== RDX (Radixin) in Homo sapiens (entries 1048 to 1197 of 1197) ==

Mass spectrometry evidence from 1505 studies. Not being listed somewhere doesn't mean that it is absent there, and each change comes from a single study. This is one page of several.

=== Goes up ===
- IFNγ plus LPS vs IL-4 (48 h), in macrophages differentiated from human induced pluripotent stem cells: 1.7× (n=3)
- day 3 vs day 0 of doxycycline-induced NGN3 differentiation, in human NGN3-inducible iPSC-derived neurons (NGN3m line) differentiated in culture: 1.6× (n=3)
- day 4 of differentiation vs day 0 iPSCs, in human Ff-I01 iPSCs differentiated into hepatocyte-like cells in 2D culture: 2.2× (n=2)
- day 21 of differentiation vs day 0 iPSCs, in human Ff-I01 iPSCs differentiated into hepatocyte-like cells in 2D culture: 1.6× (n=3)
- severe alcohol-related hepatitis vs healthy liver, in RIPA-insoluble protein fraction of human liver tissue: 4.5× (n=11)
- severe alcohol-related hepatitis vs alcohol-related cirrhosis, in RIPA-insoluble protein fraction of human liver tissue: 4.6× (n=11)
- bicalutamide-resistant vs parental, in human LNCaP prostate cancer cells grown as 3D organoids in matrix: 1.7× (n=4)
- M1 macrophages vs monocytes, in monocyte-derived myeloid cells from healthy human blood donors vs monocytes from healthy human blood donors: 5.2× (n=3)
- M2 macrophages vs monocytes, in monocyte-derived myeloid cells from healthy human blood donors vs monocytes from healthy human blood donors: 3.9× (n=3)
- FGF2 (24 h) vs control, in human MCF-7 breast cancer cells: 1.8× (n=3)
- FGF4 (24 h) vs control, in human MCF-7 breast cancer cells: 1.9× (n=3)
- palbociclib (7 days) vs DMSO, in serum-free culture medium of human MDA-MB-231 breast cancer cells: 1.5× (n=3)
- neural progenitor cells vs pluripotent stem cells, in neural progenitor cells differentiated from human induced pluripotent stem cells vs human induced pluripotent stem cells: 2.6× (n=6)
- day 21 neural stem cells vs day 0 iPSCs, in 3D neural stem cell spheroids derived from human SBAD2 iPSCs by neural induction vs human SBAD2 induced pluripotent stem cells: 2× (n=5)
- DOT1L inhibitor plus EZH2 inhibitor vs DMSO, in human OCI-Ly18 diffuse large B cell lymphoma cells: 1.6× (n=4)
- cisplatin-induced drug-resistant cells vs parental, in single human PC3 prostate cancer cells: 3.4× (n=72)
- STAU1 knockdown vs control, in human RD embryonal rhabdomyosarcoma cells: 1.7× (n=3)
- erythrocytes vs circulating reticulocytes, in human erythrocytes isolated from peripheral blood vs human circulating reticulocytes isolated from peripheral blood: 1.5× (n=4)
- day 8 vs day 0 of neuronal induction, 2D culture, in human ReNcell neural stem cells differentiated into neurons: 1.4× (n=2)
- day 18 vs day 0 of neuronal induction, 2D culture, in human ReNcell neural stem cells differentiated into neurons: 1.4× (n=2)
- semantic dementia vs non-demented controls, in laser-microdissected grey matter of temporal cortex from human post-mortem brain: 2× (n=22)
- early-onset Alzheimer's disease vs age-matched cognitively unimpaired younger controls, in post-mortem middle temporal lobe grey matter from human donors: 1.8× (n=11)
- late-onset Alzheimer's disease vs age-matched cognitively unimpaired older controls, in post-mortem middle temporal lobe grey matter from human donors: 1.6× (n=31)
- Sertoli cell only syndrome vs obstructive azoospermia with normal spermatogenesis, in formalin-fixed paraffin-embedded testis biopsies from men with azoospermia: 2.2× (n=9)
- LPS + IFNγ (48 h) vs PBS control, in PMA-differentiated human THP-1 macrophages: 3.3× (n=4)
- CKD stage 5 vs CKD stage 1, in urine of adult people: 2.3× (n=9)
- 1 nM R1881 for 28 h vs DMSO, in human VCaP prostate cancer cells after 2 days in hormone-deprived medium: 1.5× (n=3)

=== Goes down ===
- BRAF inhibitor-resistant vs sensitive A375 cells, in human A375 melanoma cells: 1.6× (n=3)
- TGS1 knockdown vs control shRNA, in human acute myeloid leukaemia cells: 2.1× (n=3)
- colorectal cancer tumor vs adjacent normal tissue, in colon tissue from colorectal cancer patients: 1.5× (n=45)
- neurons vs neural progenitor cells, in cortical neurons differentiated from human induced pluripotent stem cells vs neural progenitor cells differentiated from human induced pluripotent stem cells: 3.2× (n=6)
- cortical organoids (BrainPhys medium) vs undifferentiated iPSCs, in 10-week cortical organoids differentiated from human induced pluripotent stem cells vs human induced pluripotent stem cells (UCLiOO017-A-1 line): 3.5× (n=3)
- CHIP knockout vs wild type, both with DMSO, in human cultured cell line: 1.7× (n=3)
- CHIP knockout vs wild type, both treated with 17-AAG, in human cultured cell line: 1.7× (n=3)
- 30 days of differentiation vs undifferentiated stem cells, in human neocortex-derived neuroepithelial stem cell cultures: 1.8× (n=3)
- 60 days of differentiation vs undifferentiated stem cells, in human neocortex-derived neuroepithelial stem cell cultures: 1.6× (n=3)
- 90 days of differentiation vs undifferentiated stem cells, in human neocortex-derived neuroepithelial stem cell cultures: 1.6× (n=3)
- rosiglitazone vs solvent control, in adipocytes differentiated in culture from stromal vascular fraction cells of human subcutaneous adipose tissue: 1.5× (n=7)
- Barrett's esophagus vs normal esophagus, in esophageal biopsies from humans: 1.7× (n=5)
- neoplastic parenchyma vs histologically healthy acinar parenchyma, in microdissected parenchymal regions of pancreas from pancreatic ductal adenocarcinoma patients: 2.5× (n=9)
- V8 protease (24 h) vs vehicle control, in culture medium of human HaCaT keratinocytes: 11× (n=5)
- CSC-enriched spheroids in serum-free 3D culture vs adherent parental cells in serum-containing medium, in human HCT116 colorectal cancer cells: 3.2× (n=3)
- cysteine-free medium vs complete medium (24 h), in human HEK293T cells: 2.1× (n=4)
- MG132 vs DMSO in cysteine-free medium, in human HEK293T cells: 2.4× (n=4)
- MLN4924 vs DMSO in cysteine-free medium, in human HEK293T cells: 3.1× (n=4)
- serum-free substitute vs fetal bovine serum at seeding, 3 weeks culture, in 3D spheroids of primary human hepatocytes: 1.7× (n=4)
- CD44 siRNA knockdown vs control, in human Hs578T breast cancer cells: 1.4× (n=3)
- iPSC 201B7 vs parental dermal fibroblasts, in human induced pluripotent stem cells 201B7 vs human dermal fibroblasts HDF1388 in culture: 1.6× (n=3)
- aneurysm tissue without thrombus vs control aorta, in infrarenal abdominal aorta tissue from human adults: 2.4× (n=5)
- day 10 of neuronal differentiation vs undifferentiated iPSCs, in human KOLF2.1J iPSCs differentiated into neurons in culture: 1.5× (n=5)
- day 14 of neuronal differentiation vs undifferentiated iPSCs, in human KOLF2.1J iPSCs differentiated into neurons in culture: 2× (n=5)
- day 21 of neuronal differentiation vs undifferentiated iPSCs, in human KOLF2.1J iPSCs differentiated into neurons in culture: 2.9× (n=5)
- day 28 of neuronal differentiation vs undifferentiated iPSCs, in human KOLF2.1J iPSCs differentiated into neurons in culture: 2.3× (n=5)
- HSV-1 (MOI 1, 5 days) vs mock infection, in human iPSC-derived (KOLF2.1J) neurons differentiated for 21 days: 1.7× (n=3)
- chronic BRAF-inhibitor resistant vs parental, both DMSO-treated, in human K029A melanoma cells: 1.5× (n=3)
- ATP6V1E1 knockdown vs non-targeting control, in lysosomes isolated by Lyso-IP from human K562 CRISPRi cells (total lysosomal extract): 1.7× (n=3)
- imatinib-resistant ImR vs parental K562, both drug-free, in human K562 chronic myeloid leukemia cells and their imatinib-resistant derivative ImR: 1.6× (n=4)
- chromophobe renal cell carcinoma tumour vs adjacent healthy kidney tissue, in adjacent non-tumour kidney tissue from patients with chromophobe renal cell carcinoma: 3.7× (n=10)
- day 34 vs day 22 of differentiation, in kidney organoids differentiated from human induced pluripotent stem cells: 1.8× (n=3)
- differentiation day 3 (72 h) vs proliferating myoblasts (day -1), in immortalized human KM155C25 skeletal muscle satellite cells: 1.4× (n=3)
- differentiation day 4 (96 h) vs proliferating myoblasts (day -1), in immortalized human KM155C25 skeletal muscle satellite cells: 1.6× (n=3)
- idiopathic pulmonary fibrosis vs control, in lung tissue biopsies from adult patients: 2.1× (n=11)
- lung adenocarcinoma vs matched adjacent normal lung, in surgically resected lung tissue from lung adenocarcinoma patients: 2× (n=22)
- lung tumor vs normal tumor-adjacent tissue, in lung tissue of non-small cell lung cancer patients: 2.6× (n=25)
- idiopathic pulmonary fibrosis vs non-ILD control, in soluble protein fraction of human lung tissue: 3.5× (n=5)
- co-culture with neural progenitor cells vs spheroids alone, in human MCF-7 breast cancer cells FACS-sorted from 3D spheroids: 2.6× (n=4)
- long-term estrogen-deprived (LTED) cells in their own estrogen-free medium vs parental cells in normal medium, in human MCF7 breast cancer cells: 1.5× (n=3)
- formalin-fixed paraffin-embedded vs fresh frozen preservation, in WHO grade I meningioma tumour tissue from patients: 2× (n=8)
- 100 nM crenolanib vs DMSO control, in extracellular vesicles secreted by human MOLM-14 acute myeloid leukemia cells: 1.8× (n=3)
- 10 nM crenolanib plus 50 nM HPI-1 vs DMSO control, in extracellular vesicles secreted by human MOLM-14 acute myeloid leukemia cells: 1.6× (n=3)
- day 10 vs day 1 of differentiation, without IGF1, in primary human myotubes differentiated in culture from skeletal muscle myoblasts in serum-free medium: 2.5× (n=4)
- day 10 vs day 1 of differentiation, with IGF1, in primary human myotubes differentiated in culture from skeletal muscle myoblasts in serum-free medium: 2× (n=4)
- acinar cell carcinoma vs normal, in formalin-fixed paraffin-embedded pancreas tissue from people: 2.2× (n=9)
- pancreatoblastoma vs normal, in formalin-fixed paraffin-embedded pancreas tissue from people: 1.9× (n=9)
- pancreatic ductal adenocarcinoma vs normal, in formalin-fixed paraffin-embedded pancreas tissue from people: 2.1× (n=9)
- 500 nM brequinar (7 days) vs DMSO, in human PaTu-8902 pancreatic cancer cells: 1.5× (n=3)
- signet ring carcinoma cells vs non-cancerous epithelial cells, in laser-microdissected cells from formalin-fixed prostate tissue of a patient with signet ring cell carcinoma: 1.9× (n=3)
- HFrEF with right ventricular dysfunction vs non-failing donor hearts, in right ventricular myocardium of human hearts: 1.5× (n=10)
- 7 days after wounding vs 1 day after wounding, in full-thickness skin biopsies from leg wounds of healthy older adults: 1.5× (n=14)
- synovial sarcoma vs undifferentiated pleomorphic sarcoma, in formalin-fixed paraffin-embedded soft tissue sarcoma tumours from patients: 2× (n=8)

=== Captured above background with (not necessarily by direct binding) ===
- CAR-BirA BioID vs control construct, in streptavidin pull-downs from human 16HBE bronchial epithelial cells: 6.4× (n=4)
- FLAG-AK2 pull-down vs empty vector pull-down, both SDA crosslinked in cells, in anti-FLAG pull-downs from human 293 cells transfected with FLAG-AK2 vs anti-FLAG pull-downs from human 293 cells transfected with empty vector: 2.1× (n=3)
- GST-Spike tail (1237-1273) pull-down vs GST alone, in glutathione-Sepharose pull-downs from human 293T cell lysate: 77× (n=3)
- GST-Spike distal tail (1255-1273) pull-down vs GST alone, in glutathione-Sepharose pull-downs from human 293T cell lysate: 100× (n=3)
- 45S rRNA FISH+ labeling vs control, in streptavidin pull-downs of biotinylated proteins from fixed human cultured cells: 3.8× (n=3)
- LNA phosphorothioate SSO pull-down vs beads alone, in streptavidin bead pull-downs from lysates of differentiated human KM571 muscle cells: 5.7× (n=3)
- SOX11 antibody pull-down vs IgG control, in anti-SOX11 or IgG co-immunoprecipitations from formaldehyde-crosslinked human Granta-519 mantle cell lymphoma cells: quantified only in Granta SOX11 IP (n=3)
- APEX2-CFTR WT pull-down vs non-transfected cells, in streptavidin pull-downs of biotinylated proteins from human HEK293 cells: quantified only in APEX2-CFTR WT (n=3)
- TurboID-TTC5 pull-down vs untagged cells, both DMSO, in streptavidin pull-downs of biotinylated proteins from human Flp-In T-REx HEK293 cells: 2.9× (n=2)
- APEX-ABCC4 vs knockout cells without APEX construct, DMSO-treated, in streptavidin pull-downs of APEX-ABCC4 proximity labeling in ABCC4-knockout HEK293 cells: quantified only in ABCC4 DMSO (n=2)
- TLR7 probe vs IgG control, in streptavidin pull-downs of cell-surface proximity-labelled human MEL562 melanoma cells: 6.9× (n=3)
- MCAM-BirA*-HA pull-down vs Lyn11-BirA*-HA pull-down, in BioID streptavidin pull-downs from human melanoma cells: 2.1× (n=3)

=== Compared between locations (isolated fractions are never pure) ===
- embryonal carcinoma cells vs foreskin fibroblasts, in Homo sapiens: 2.6× lower (n=3)
- late vs early endosomes, infected without amphotericin B, in Homo sapiens A549 cells: 1.7× lower (n=3)
- anion exchange late peak vs protein extract, in guanidine-HCl extracts of thoracic aortic aneurysm tissue from patients: 5.9× lower (n=4)
- heparin cation exchange peak vs protein extract, in guanidine-HCl extracts of thoracic aortic aneurysm tissue from patients: 25× higher (n=4)
- density fraction 7 (mitochondria-enriched EVs) vs fraction 4 (endo-lysosomal-enriched EVs), in extracellular vesicles isolated by density gradient from postmortem brain tissue of individuals with Alzheimer's disease: 1.6× lower (n=8)
- density fraction 8 vs fraction 1, in extracellular vesicles isolated by density gradient from postmortem brain tissue of individuals with Alzheimer's disease: 2.1× lower (n=5)
- P1 subpopulation vs unfractionated bulk sEVs, in Homo sapiens cardiac progenitor cells extracellular vesicles: 5.6× higher (n=4)
- P1 vs P2 subpopulation, in small extracellular vesicles from human cardiac progenitor cell cultures, SEC-separated: 6.3× higher (n=4)
- nucleus vs cytosol, resting cells, in Homo sapiens CD4+ T cells: 2.3× lower (n=3)
- membrane/organelle fraction vs cytosol, resting cells, in Homo sapiens CD4+ T cells: 1.7× lower (n=3)
- artery vs adjacent parenchyma, non-demented control, in Homo sapiens: 2× higher (n=4)
- cortical plate vs ventricular zone, in microdissected layers of human developing neocortex: 3.7× lower (n=4, technical repeats)
- nucleus vs cytoplasm in mock-infected cells, in Homo sapiens cultured cells: 2× lower (n=4)
- embryonic stem cells vs foreskin fibroblasts, in Homo sapiens: 2.4× lower (n=3)
- epithelium overlying fibroblastic foci vs IPF alveoli, in laser-capture microdissected formalin-fixed lung tissue from humans: 2.5× lower (n=11)
- fibroblasts vs embryonic stem cells, in Homo sapiens: 2× higher (n=3)
- fibroblastic foci vs IPF alveoli, in laser-capture microdissected formalin-fixed lung tissue from humans: 1.8× lower (n=12)
- fibroblasts vs iPSCs, in Homo sapiens: 1.7× higher (n=3)
- foreskin fibroblasts vs HS980 embryonic stem cells, in Homo sapiens: 1.4× higher (n=3)
- nuclear vs cytoplasmic fraction, mock-infected, in Homo sapiens foreskin fibroblasts: 2.3× higher (n=3)
- nuclear fraction vs cytoplasmic fraction, in Homo sapiens HEK293F cells: 1.7× lower (n=4)
- microsomes vs cell lysate, in human HEK293T cells expressing cleavable epitope-tagged REEP5: 1.4× lower (n=3)
- microsomes vs cell lysate, in human HEK293T cells expressing cleavable epitope-tagged SEC61b: 1.4× lower (n=3)
- HepG2 cells vs PH5CH hepatocytes, in Homo sapiens: 2.5× lower (n=3)
- HT-29 cells vs iPSCs, in Homo sapiens: 1.9× lower (n=3)
- Huh-7 Lunet hepatoma cells vs HEK293 cells, in Homo sapiens: 2.1× higher (n=4)
- neurites vs somata, wild-type ZNF804A, in Homo sapiens iPSC-derived cortical neurons: 1.5× higher (n=5)
- 30,000 g pellet vs 10,000 g pellet, in extracellular vesicles from conditioned medium of human Jurkat cells: 2× higher (n=3)
- 100,000 g pellet vs 10,000 g pellet, in extracellular vesicles from conditioned medium of human Jurkat cells: 1.8× higher (n=3)
- KURAMOCHI vs OVSAHO cells, in Homo sapiens: 2.6× higher (n=6)
- KURAMOCHI vs NIHOVCAR3 cells, in Homo sapiens: 2.5× higher (n=6)
- KURAMOCHI vs CAOV3 cells, in Homo sapiens: 3.8× higher (n=6)
- MCF-7 vs HEK293 cells, in Homo sapiens: 4× higher (n=3)
- MoVes vs small EVs, in extracellular vesicles from human MDA-MB-231 breast cancer cells: 1.5× higher (n=3)
- hSYN1::dTomato+ neurons vs SOX2::EGFP+ progenitors at day 40, in Homo sapiens: 1.4× lower (n=3)
- hSYN1::dTomato+ neurons vs SOX2::EGFP+ progenitors at day 60, in Homo sapiens: 1.8× lower (n=3)
- hSYN1::dTomato+ neurons vs SOX2::EGFP+ progenitors at day 90, in Homo sapiens: 1.8× lower (n=3)
- hSYN1::dTomato+ neurons vs SOX2::EGFP+ progenitors at day 120, in Homo sapiens: 1.7× lower (n=3)
- stroma vs tumor epithelium, in Homo sapiens: 2.3× higher (n=15)
- PC3 vs 22RV1 cells, both vehicle controls in full medium, in Homo sapiens: 4.6× higher (n=2)
- RKO cells vs iPSCs, in Homo sapiens: 17× lower (n=3)
- small extracellular vesicles vs cell lysate, in human SW480 colorectal cancer cells: 11× higher (n=3)
- large extracellular vesicles vs cell lysate, in human SW480 colorectal cancer cells: 10× higher (n=3)
- small membrane-bound remnants vs cell lysate, in human SW480 colorectal cancer cells: 2.7× higher (n=3)
- small extracellular vesicles vs cell lysate, in human SW620 colorectal cancer cells: 8.2× higher (n=3)
- large extracellular vesicles vs cell lysate, in human SW620 colorectal cancer cells: 6.7× higher (n=3)
- small membrane-bound remnants vs cell lysate, in human SW620 colorectal cancer cells: 1.8× higher (n=3)
- extracellular vesicles vs whole cell lysate, in Homo sapiens trophectoderm stem cells: 5.3× higher (n=6)
- white matter vs cortex in control brain, in laser-microdissected formalin-fixed post-mortem human brain tissue: 4.8× higher (n=3)

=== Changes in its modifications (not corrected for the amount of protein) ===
- K162 acetylation (P35241): HDAC3 knockout with catalytically inactive HDAC3 vs wild type, in human HAP1 cells: 1.8× lower (n=3)
- K162 ubiquitylation (GlyGly on lysine) (P35241): atrial fibrillation vs sinus rhythm, in left atrial appendage tissue of patients undergoing cardiac valve surgery: 3.4× higher (n=3)
- K327 acetylation (P35241): HDAC3 knockout with catalytically inactive HDAC3 vs wild type, in human HAP1 cells: 1.4× lower (n=3)
- K352 ubiquitylation (GlyGly on lysine) (P35241): atrial fibrillation vs sinus rhythm, in left atrial appendage tissue of patients undergoing cardiac valve surgery: 2.4× higher (n=3)
- S532 phosphorylation (P35241): 10% serum (10 min) vs untreated, in human HaCaT cells: 5.6× higher (n=4)
- S533 phosphorylation (P35241): 10% serum (10 min) vs untreated, in human cardiac myocytes (HCM) in culture: 2.9× higher (n=4)
- S533 phosphorylation (P35241): 10% serum (10 min) vs untreated, in human DLD-1 cells: 8.1× higher (n=4)
- S533 phosphorylation (P35241): 10% serum (10 min) vs untreated, in human ML-1 cells: 180× higher (n=4)
- S533 phosphorylation (P35241): vvDD-IL2 vaccinia virus infection vs mock, in human PANC-1 pancreatic carcinoma cells: 1.4× higher (n=4)